**Uncharacterized protein (SCRIB) in Cavia porcellus**

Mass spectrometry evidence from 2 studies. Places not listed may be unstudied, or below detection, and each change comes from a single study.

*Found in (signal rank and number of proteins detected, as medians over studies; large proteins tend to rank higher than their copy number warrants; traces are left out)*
choroid; no. 1700 of 6700 (1 study)
retina; no. 2100 of 6600 (1 study)
sclera; no. 2500 of 6100 (1 study)

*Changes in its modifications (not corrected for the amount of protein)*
S1406 phosphorylation (XP_013001183.1): aortic constriction plus isoproterenol heart failure vs sham control, in left ventricle free wall of guinea pig hearts: 1.5× higher (n=4)
T1574 phosphorylation (XP_013001183.1): aortic constriction plus isoproterenol heart failure vs sham control, in left ventricle free wall of guinea pig hearts: 1.5× higher (n=4)